RING-type E3 ubiquitin transferase (ZNRF2) in Sus scrofa

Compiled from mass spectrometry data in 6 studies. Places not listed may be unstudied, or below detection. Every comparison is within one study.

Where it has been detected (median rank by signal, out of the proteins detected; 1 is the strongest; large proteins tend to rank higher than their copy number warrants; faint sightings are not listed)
- liver	no. 3500 of 5600 (1 study)
- pancreas	no. 4000 of 6500 (2 studies, 3900 to 4100)
- pancreatic ductal organoids	no. 5200 of 8300 (1 study)

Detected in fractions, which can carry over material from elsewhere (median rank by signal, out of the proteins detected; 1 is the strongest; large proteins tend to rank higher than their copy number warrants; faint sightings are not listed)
- seminal plasma, extracellular vesicles	no. 350 of 1400 (2 studies, 260 to 450)